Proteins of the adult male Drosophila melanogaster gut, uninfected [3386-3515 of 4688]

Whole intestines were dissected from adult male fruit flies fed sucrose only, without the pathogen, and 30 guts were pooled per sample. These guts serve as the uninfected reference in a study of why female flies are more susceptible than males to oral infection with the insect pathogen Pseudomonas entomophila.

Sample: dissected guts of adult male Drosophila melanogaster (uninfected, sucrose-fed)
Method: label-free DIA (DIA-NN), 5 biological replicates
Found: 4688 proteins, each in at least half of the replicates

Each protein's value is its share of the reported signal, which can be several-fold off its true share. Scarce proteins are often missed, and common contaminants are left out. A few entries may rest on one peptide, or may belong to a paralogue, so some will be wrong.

{"Gene": "Hpr1", "Accession": "Q9VNI8", "Description": "Hpr1", "Share (ppm)": 18, "Detected in": "5/5"}
{"Gene": "CG8810", "Accession": "A1Z933", "Description": "GEO02273p1", "Share (ppm)": 18, "Detected in": "4/5"}
{"Gene": "MCU", "Accession": "Q8IQ70", "Description": "Calcium uniporter protein, mitochondrial", "Share (ppm)": 18, "Detected in": "5/5"}
{"Gene": "Tsp96F", "Accession": "A0A0B4KH03", "Description": "Tetraspanin", "Share (ppm)": 18, "Detected in": "5/5"}
{"Gene": "Fas1", "Accession": "P10674", "Description": "Fasciclin-1", "Share (ppm)": 18, "Detected in": "5/5"}
{"Gene": "anon-WO0172774.58", "Accession": "Q9VTZ7", "Description": "LD47970p", "Share (ppm)": 18, "Detected in": "5/5"}
{"Gene": "atms", "Accession": "Q9VN55", "Description": "RNA polymerase II-associated factor 1 homolog", "Share (ppm)": 18, "Detected in": "5/5"}
{"Gene": "Dmel\\CG7275", "Accession": "Q9VUN7", "Description": "DDB1- and CUL4-associated factor 13", "Share (ppm)": 18, "Detected in": "5/5"}
{"Gene": "Ccdc58", "Accession": "Q9VW41", "Description": "Protein MIX23", "Share (ppm)": 18, "Detected in": "5/5"}
{"Gene": "GstT3", "Accession": "E1JJS1", "Description": "Glutathione S transferase T3, isoform B", "Share (ppm)": 18, "Detected in": "5/5"}
{"Gene": "Ythdf", "Accession": "Q9VBZ5", "Description": "YTH domain-containing family protein", "Share (ppm)": 18, "Detected in": "5/5"}
{"Gene": "garz", "Accession": "A1Z8W8", "Description": "Gartenzwerg, isoform B", "Share (ppm)": 18, "Detected in": "5/5"}
{"Gene": "BG:DS00941.15", "Accession": "Q9V3H6", "Description": "Uncharacterized protein", "Share (ppm)": 18, "Detected in": "5/5"}
{"Gene": "Vps37B", "Accession": "Q9VN88", "Description": "LD45836p", "Share (ppm)": 18, "Detected in": "5/5"}
{"Gene": "Dmel\\CG13126", "Accession": "Q9VL60", "Description": "RE01590p", "Share (ppm)": 17, "Detected in": "5/5"}
{"Gene": "Uros1", "Accession": "Q9W3B3", "Description": "Uroporphyrinogen-III synthase", "Share (ppm)": 17, "Detected in": "5/5"}
{"Gene": "Dmel\\CG1236", "Accession": "Q8I725", "Description": "Glyoxylate reductase/hydroxypyruvate reductase", "Share (ppm)": 17, "Detected in": "5/5"}
{"Gene": "Strica", "Accession": "Q7KHK9", "Description": "DREAM", "Share (ppm)": 17, "Detected in": "5/5"}
{"Gene": "stc", "Accession": "P40798", "Description": "Protein shuttle craft", "Share (ppm)": 17, "Detected in": "5/5"}
{"Gene": "Dmel\\CG6769", "Accession": "Q9VX08", "Description": "LD10434p", "Share (ppm)": 17, "Detected in": "5/5"}
{"Gene": "Dmel\\CG7992", "Accession": "Q9VWJ8", "Description": "LP07257p", "Share (ppm)": 17, "Detected in": "4/5"}
{"Gene": "Dmel\\CG43346", "Accession": "M9NEW0", "Description": "LD39232p2", "Share (ppm)": 17, "Detected in": "5/5"}
{"Gene": "Atg5", "Accession": "Q9W3R7", "Description": "Autophagy protein 5", "Share (ppm)": 17, "Detected in": "4/5"}
{"Gene": "Adf1", "Accession": "P05552", "Description": "Transcription factor Adf-1", "Share (ppm)": 17, "Detected in": "5/5"}
{"Gene": "Dmel\\CG10226", "Accession": "Q9VRW2", "Description": "Uncharacterized protein, isoform A", "Share (ppm)": 17, "Detected in": "5/5"}
{"Gene": "CaMKI", "Accession": "Q7JMV3", "Description": "Calcium/calmodulin dependent protein kinase I", "Share (ppm)": 17, "Detected in": "5/5"}
{"Gene": "mats", "Accession": "Q95RA8", "Description": "MOB kinase activator-like 1", "Share (ppm)": 17, "Detected in": "5/5"}
{"Gene": "Bap111", "Accession": "Q9W384", "Description": "Brahma associated protein 111kD", "Share (ppm)": 17, "Detected in": "5/5"}
{"Gene": "yrt", "Accession": "Q9VFU8", "Description": "Moesin/ezrin/radixin homolog 1", "Share (ppm)": 17, "Detected in": "5/5"}
{"Gene": "bys", "Accession": "P51406", "Description": "Bystin", "Share (ppm)": 17, "Detected in": "5/5"}
{"Gene": "Rab21", "Accession": "Q7PLE9", "Description": "Ras-related protein Rab-21", "Share (ppm)": 17, "Detected in": "5/5"}
{"Gene": "su(Hw)", "Accession": "P08970", "Description": "Zinc finger protein su(Hw)", "Share (ppm)": 17, "Detected in": "5/5"}
{"Gene": "MP1", "Accession": "A0A126GUP6", "Description": "Melanization protease 1", "Share (ppm)": 17, "Detected in": "5/5"}
{"Gene": "CG15359", "Accession": "Q9VQ52", "Description": "GH27779p", "Share (ppm)": 17, "Detected in": "5/5"}
{"Gene": "Targ2", "Accession": "Q961L8", "Description": "GH17661p", "Share (ppm)": 17, "Detected in": "5/5"}
{"Gene": "trc", "Accession": "Q9NBK5", "Description": "Serine/threonine-protein kinase tricornered", "Share (ppm)": 17, "Detected in": "5/5"}
{"Gene": "Dph2", "Accession": "Q9VFE9", "Description": "2-(3-amino-3-carboxypropyl)histidine synthase subunit 2", "Share (ppm)": 17, "Detected in": "4/5"}
{"Gene": "Dmel\\CG17928", "Accession": "Q9VJI1", "Description": "Cytochrome b5-related protein", "Share (ppm)": 17, "Detected in": "5/5"}
{"Gene": "scramb2", "Accession": "Q9VZW1", "Description": "Phospholipid scramblase", "Share (ppm)": 17, "Detected in": "5/5"}
{"Gene": "Dmel\\CG2608", "Accession": "Q9VIL2", "Description": "LD19544p", "Share (ppm)": 17, "Detected in": "5/5"}
{"Gene": "Sara", "Accession": "Q7K9H6", "Description": "Zinc finger FYVE domain-containing protein", "Share (ppm)": 17, "Detected in": "5/5"}
{"Gene": "ppl", "Accession": "Q9U616", "Description": "Glycine cleavage system H protein, mitochondrial", "Share (ppm)": 17, "Detected in": "5/5"}
{"Gene": "fat-spondin", "Accession": "Q7KN04", "Description": "Spondin-1", "Share (ppm)": 17, "Detected in": "5/5"}
{"Gene": "Dmel\\CG3808", "Accession": "Q9VVV7", "Description": "tRNA (uracil(54)-C(5))-methyltransferase", "Share (ppm)": 17, "Detected in": "5/5"}
{"Gene": "Sec15", "Accession": "Q9VDE6", "Description": "Exocyst complex component 6", "Share (ppm)": 17, "Detected in": "5/5"}
{"Gene": "rudhira", "Accession": "Q8SY41", "Description": "Breast carcinoma-amplified sequence 3 homolog", "Share (ppm)": 17, "Detected in": "5/5"}
{"Gene": "dsd", "Accession": "Q9VB20", "Description": "Distracted, isoform B", "Share (ppm)": 17, "Detected in": "5/5"}
{"Gene": "mRpL21", "Accession": "Q9VVX4", "Description": "Mitochondrial ribosomal protein L21, isoform A", "Share (ppm)": 17, "Detected in": "5/5"}
{"Gene": "CG40146", "Accession": "Q7PLW4", "Description": "RE48874p", "Share (ppm)": 17, "Detected in": "5/5"}
{"Gene": "CG30279", "Accession": "Q9W280", "Description": "GH11358p", "Share (ppm)": 17, "Detected in": "3/5"}
{"Gene": "Klp98A", "Accession": "Q9VB25", "Description": "Kinesin-like protein Klp98A", "Share (ppm)": 17, "Detected in": "5/5"}
{"Gene": "Cyp4d2", "Accession": "Q27589", "Description": "Cytochrome P450 4d2", "Share (ppm)": 17, "Detected in": "5/5"}
{"Gene": "PNPase", "Accession": "Q9V9X7", "Description": "Polyribonucleotide nucleotidyltransferase", "Share (ppm)": 17, "Detected in": "5/5"}
{"Gene": "Spf30", "Accession": "Q95RI7", "Description": "Survival of motor neuron-related-splicing factor 30", "Share (ppm)": 17, "Detected in": "5/5"}
{"Gene": "Dmel\\CG30373", "Accession": "A1Z7B8", "Description": "GEO08456p1", "Share (ppm)": 17, "Detected in": "5/5"}
{"Gene": "Dmel\\CG9175", "Accession": "Q9VMH4", "Description": "FI09914p", "Share (ppm)": 17, "Detected in": "5/5"}
{"Gene": "Sou", "Accession": "Q9W2N5", "Description": "GH10162p", "Share (ppm)": 17, "Detected in": "4/5"}
{"Gene": "Cpsf100", "Accession": "Q9V3D6", "Description": "Probable cleavage and polyadenylation specificity factor subunit 2", "Share (ppm)": 17, "Detected in": "4/5"}
{"Gene": "Asap", "Accession": "A1Z7A6", "Description": "ArfGAP with SH3 domain, ANK repeat and PH domain-containing protein", "Share (ppm)": 17, "Detected in": "5/5"}
{"Gene": "ctrip", "Accession": "Q9VN58", "Description": "E3 ubiquitin-protein ligase", "Share (ppm)": 17, "Detected in": "5/5"}
{"Gene": "CG2200", "Accession": "Q9VYH3", "Description": "Probable alpha-aspartyl dipeptidase", "Share (ppm)": 17, "Detected in": "5/5"}
{"Gene": "Ugt37A1", "Accession": "Q9VIM9", "Description": "UDP-glycosyltransferase family 37 member A1", "Share (ppm)": 17, "Detected in": "5/5"}
{"Gene": "Atg9", "Accession": "A0A0B4KF86", "Description": "Autophagy-related protein 9", "Share (ppm)": 17, "Detected in": "5/5"}
{"Gene": "anon-EST:Posey113", "Accession": "Q9W4R9", "Description": "LD13611p", "Share (ppm)": 17, "Detected in": "5/5"}
{"Gene": "Dmel\\CG7728", "Accession": "Q9VVC9", "Description": "LD38375p", "Share (ppm)": 17, "Detected in": "5/5"}
{"Gene": "gNacalpha", "Accession": "Q9VPV7", "Description": "GH09281p", "Share (ppm)": 17, "Detected in": "3/5"}
{"Gene": "Dmel\\CG42307", "Accession": "B7Z0C9", "Description": "GH15104p1", "Share (ppm)": 17, "Detected in": "5/5"}
{"Gene": "Dmel\\CG8441", "Accession": "Q7K1V1", "Description": "LD38910p", "Share (ppm)": 17, "Detected in": "5/5"}
{"Gene": "Dmel\\CG16812", "Accession": "Q9VK18", "Description": "LD36945p", "Share (ppm)": 17, "Detected in": "5/5"}
{"Gene": "mRpS24", "Accession": "Q9VCC3", "Description": "Small ribosomal subunit protein uS3m", "Share (ppm)": 17, "Detected in": "5/5"}
{"Gene": "CG7137", "Accession": "Q7K2B0", "Description": "Ribosomal RNA-processing protein 8", "Share (ppm)": 17, "Detected in": "5/5"}
{"Gene": "foxo", "Accession": "Q95V55", "Description": "Forkhead box protein O", "Share (ppm)": 17, "Detected in": "5/5"}
{"Gene": "Tpc1", "Accession": "Q7K0L7", "Description": "Mitochondrial thiamine pyrophosphate carrier", "Share (ppm)": 17, "Detected in": "5/5"}
{"Gene": "Dmel\\CG11149", "Accession": "Q9VMN1", "Description": "FI01434p", "Share (ppm)": 17, "Detected in": "5/5"}
{"Gene": "Phm", "Accession": "O01404", "Description": "Peptidylglycine alpha-hydroxylating monooxygenase", "Share (ppm)": 17, "Detected in": "5/5"}
{"Gene": "Ubr3", "Accession": "Q9W3M3", "Description": "E3 ubiquitin-protein ligase Ubr3", "Share (ppm)": 17, "Detected in": "5/5"}
{"Gene": "orion", "Accession": "Q9W3M4", "Description": "LD24308p", "Share (ppm)": 17, "Detected in": "5/5"}
{"Gene": "Prp19", "Accession": "Q7KLW9", "Description": "Pre-mRNA-processing factor 19", "Share (ppm)": 17, "Detected in": "5/5"}
{"Gene": "Dmel\\CG14641", "Accession": "Q95RB1", "Description": "Pre-mRNA-splicing factor RBM22", "Share (ppm)": 17, "Detected in": "5/5"}
{"Gene": "snama", "Accession": "Q9XZ21", "Description": "Something that sticks like glue, isoform A", "Share (ppm)": 17, "Detected in": "5/5"}
{"Gene": "Jon65Aii", "Accession": "Q9VRS8", "Description": "Jonah 65Aii", "Share (ppm)": 17, "Detected in": "4/5"}
{"Gene": "IntS11", "Accession": "Q9VAH9", "Description": "Integrator complex subunit 11", "Share (ppm)": 17, "Detected in": "5/5"}
{"Gene": "Nup37", "Accession": "Q9VBU8", "Description": "Nucleoporin Nup37", "Share (ppm)": 17, "Detected in": "5/5"}
{"Gene": "EG:103E12.2", "Accession": "Q9W5B4", "Description": "GH18858p", "Share (ppm)": 17, "Detected in": "5/5"}
{"Gene": "anon-EST:Posey268", "Accession": "Q9W5T4", "Description": "RE33981p", "Share (ppm)": 17, "Detected in": "5/5"}
{"Gene": "ldbr", "Accession": "Q9VSD7", "Description": "Lariat debranching enzyme", "Share (ppm)": 17, "Detected in": "4/5"}
{"Gene": "Dmel\\CG8607", "Accession": "Q9VS44", "Description": "Uncharacterized protein", "Share (ppm)": 17, "Detected in": "5/5"}
{"Gene": "Sirt4", "Accession": "Q8IRR5", "Description": "NAD-dependent protein deacylase Sirt4", "Share (ppm)": 17, "Detected in": "5/5"}
{"Gene": "Dmel\\CG33510", "Accession": "Q59DY2", "Description": "CHK domain-containing protein", "Share (ppm)": 17, "Detected in": "5/5"}
{"Gene": "Fatp3", "Accession": "Q8SXR7", "Description": "Fatty acid transport protein 3, isoform A", "Share (ppm)": 17, "Detected in": "5/5"}
{"Gene": "AgmNAT", "Accession": "Q9W469", "Description": "Agmatine N-acetyltransferase", "Share (ppm)": 17, "Detected in": "5/5"}
{"Gene": "Ate1", "Accession": "O96539", "Description": "Arginyl-tRNA--protein transferase 1", "Share (ppm)": 17, "Detected in": "5/5"}
{"Gene": "PIG-K", "Accession": "Q8T4E1", "Description": "Putative GPI-anchor transamidase", "Share (ppm)": 17, "Detected in": "4/5"}
{"Gene": "MetRS-m", "Accession": "Q9VFL5", "Description": "Methionine--tRNA ligase, mitochondrial", "Share (ppm)": 17, "Detected in": "5/5"}
{"Gene": "robl", "Accession": "Q7KMS3", "Description": "Dynein light chain roadblock", "Share (ppm)": 17, "Detected in": "5/5"}
{"Gene": "Acyp2", "Accession": "Q9VF36", "Description": "Acylphosphatase-2", "Share (ppm)": 17, "Detected in": "5/5"}
{"Gene": "Caper", "Accession": "Q9VM49", "Description": "Caper, isoform A", "Share (ppm)": 17, "Detected in": "5/5"}
{"Gene": "Obp56e", "Accession": "Q7K088", "Description": "GEO08224p1", "Share (ppm)": 17, "Detected in": "4/5"}
{"Gene": "Dmel\\CG1888", "Accession": "Q7JWH6", "Description": "RE61424p", "Share (ppm)": 17, "Detected in": "5/5"}
{"Gene": "Spt6", "Accession": "Q9W420", "Description": "Transcription elongation factor SPT6", "Share (ppm)": 17, "Detected in": "5/5"}
{"Gene": "Dmel\\CG17996", "Accession": "Q9VJJ1", "Description": "COX assembly mitochondrial protein", "Share (ppm)": 17, "Detected in": "5/5"}
{"Gene": "Upf3", "Accession": "Q9W1H3", "Description": "FI21285p1", "Share (ppm)": 17, "Detected in": "5/5"}
{"Gene": "imd", "Accession": "Q7K4Z4", "Description": "Protein immune deficiency", "Share (ppm)": 17, "Detected in": "4/5"}
{"Gene": "Lamtor1", "Accession": "Q9VW73", "Description": "Ragulator complex protein LAMTOR1", "Share (ppm)": 17, "Detected in": "5/5"}
{"Gene": "vlc", "Accession": "Q7K1T1", "Description": "LD44824p", "Share (ppm)": 17, "Detected in": "5/5"}
{"Gene": "CoRest", "Accession": "Q59E36", "Description": "REST corepressor", "Share (ppm)": 16, "Detected in": "5/5"}
{"Gene": "Lac", "Accession": "Q24372", "Description": "Lachesin", "Share (ppm)": 16, "Detected in": "5/5"}
{"Gene": "Npc2d", "Accession": "Q9VH32", "Description": "Niemann-Pick type C-2d", "Share (ppm)": 16, "Detected in": "5/5"}
{"Gene": "gry", "Accession": "Q8IRE3", "Description": "Trafficking protein particle complex subunit 11", "Share (ppm)": 16, "Detected in": "5/5"}
{"Gene": "Rrp4", "Accession": "Q9W1M9", "Description": "Ribosomal RNA-processing protein 4", "Share (ppm)": 16, "Detected in": "5/5"}
{"Gene": "gce", "Accession": "Q9VXW7", "Description": "Germ cell-expressed bHLH-PAS, isoform C", "Share (ppm)": 16, "Detected in": "3/5"}
{"Gene": "DmP29", "Accession": "Q9W0X3", "Description": "LD24657p", "Share (ppm)": 16, "Detected in": "4/5"}
{"Gene": "Dmel\\CG42240", "Accession": "M9PH63", "Description": "Uncharacterized protein, isoform B", "Share (ppm)": 16, "Detected in": "4/5"}
{"Gene": "tyf", "Accession": "Q9W4M7", "Description": "Twenty-four, isoform B", "Share (ppm)": 16, "Detected in": "5/5"}
{"Gene": "nahoda", "Accession": "Q9W1X5", "Description": "GH04942p", "Share (ppm)": 16, "Detected in": "4/5"}
{"Gene": "Gpdh3", "Accession": "Q8IN06", "Description": "Glycerol-3-phosphate dehydrogenase", "Share (ppm)": 16, "Detected in": "3/5"}
{"Gene": "Dmel\\CG1265", "Accession": "Q9VZF3", "Description": "Solute carrier family 66 member 3", "Share (ppm)": 16, "Detected in": "4/5"}
{"Gene": "CG6448", "Accession": "M9PDE6", "Description": "Uncharacterized protein, isoform K", "Share (ppm)": 16, "Detected in": "5/5"}
{"Gene": "Pnn", "Accession": "A8JQW3", "Description": "Pinin, isoform B", "Share (ppm)": 16, "Detected in": "5/5"}
{"Gene": "r2d2", "Accession": "Q9VLW8", "Description": "LD06392p", "Share (ppm)": 16, "Detected in": "5/5"}
{"Gene": "Brat1", "Accession": "Q9VDE8", "Description": "Integrator complex assembly factor Brat1", "Share (ppm)": 16, "Detected in": "5/5"}
{"Gene": "mxt", "Accession": "Q9VR35", "Description": "Eukaryotic translation initiation factor 4E-binding protein Mextli", "Share (ppm)": 16, "Detected in": "5/5"}
{"Gene": "mlt", "Accession": "Q7K549", "Description": "GH13040p", "Share (ppm)": 16, "Detected in": "5/5"}
{"Gene": "SdhD", "Accession": "Q9VCI5", "Description": "Succinate dehydrogenase [ubiquinone] cytochrome b small subunit, mitochondrial", "Share (ppm)": 16, "Detected in": "3/5"}
{"Gene": "anon-AE003828.1", "Accession": "A1Z8C9", "Description": "5-hydroxyisourate hydrolase", "Share (ppm)": 16, "Detected in": "5/5"}
{"Gene": "Tap42", "Accession": "Q9VJZ5", "Description": "LD07294p", "Share (ppm)": 16, "Detected in": "5/5"}
{"Gene": "Tbc1d22", "Accession": "Q95RC5", "Description": "LD44506p", "Share (ppm)": 16, "Detected in": "5/5"}
{"Gene": "botv", "Accession": "Q9XZ08", "Description": "Exostosin-3", "Share (ppm)": 16, "Detected in": "4/5"}
{"Gene": "sl", "Accession": "Q9VXH3", "Description": "1-phosphatidylinositol 4,5-bisphosphate phosphodiesterase gamma", "Share (ppm)": 16, "Detected in": "5/5"}
{"Gene": "Mekk1", "Accession": "Q8MSQ4", "Description": "Mekk1, isoform B", "Share (ppm)": 16, "Detected in": "5/5"}